== OPG115 (Core protein OPG115), Vaccinia virus [O57210] ==

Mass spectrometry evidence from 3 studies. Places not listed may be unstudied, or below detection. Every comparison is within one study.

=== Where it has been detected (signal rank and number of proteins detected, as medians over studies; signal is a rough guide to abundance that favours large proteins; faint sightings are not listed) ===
- HFFF-TERT fibroblasts (Homo sapiens with Vaccinia virus)  rank 3400 of 6500 (2 studies, 3000 to 3700)
- THP-1 macrophages (Homo sapiens with Vaccinia virus)  rank 4800 of 7200 (1 study)

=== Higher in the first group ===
- human HFFF-TERT fibroblasts; vaccinia virus 12 h vs 18 h mock: 6.8-fold (n=3)
- human HFFF-TERT fibroblasts; vaccinia virus 18 h vs 18 h mock: 9.4-fold (n=3)
- human HFFF-TERT fibroblasts; C6L-deleted vs wild-type vaccinia virus infection (12 h): 1.7-fold (n=3)
- human HFFF-TERT telomerase-immortalised foreskin fibroblasts; MVA infection (2 h) vs mock-infected: 3.3-fold (n=2)
- human HFFF-TERT telomerase-immortalised foreskin fibroblasts; MVA infection (4 h) vs mock-infected: 3.7-fold (n=2)
- human HFFF-TERT telomerase-immortalised foreskin fibroblasts; MVA infection (8 h) vs mock-infected: 3.9-fold (n=2)
- human HFFF-TERT telomerase-immortalised foreskin fibroblasts; MVA infection (12 h) vs mock-infected: 4.6-fold (n=2); this study has 2 more such comparisons
- human PANC-1 pancreatic carcinoma cells; vvDD-IL15 vaccinia virus infection vs mock: 3.9-fold (n=4)
- human PANC-1 pancreatic carcinoma cells; vvDD-IL2 vaccinia virus infection vs mock: 2.7-fold (n=4)
- PMA-differentiated human THP-1 macrophages; MVA infection (4 h) vs mock-infected (4 h): 22-fold (n=2)
- PMA-differentiated human THP-1 macrophages; MVA infection (12 h) vs mock-infected (12 h): 73-fold (n=2)
- PMA-differentiated human THP-1 macrophages; MVA infection with cytosine arabinoside (12 h) vs mock-infected (12 h): 48-fold (n=2)
- PMA-differentiated human THP-1 macrophages; heat-inactivated MVA (12 h) vs mock-infected (12 h): 17-fold (n=2)

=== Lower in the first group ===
- human HFFF-TERT fibroblasts; MG132 (from 2 h after infection) vs no MG132, in vaccinia virus infection at 12 h: 2.8-fold (n=3)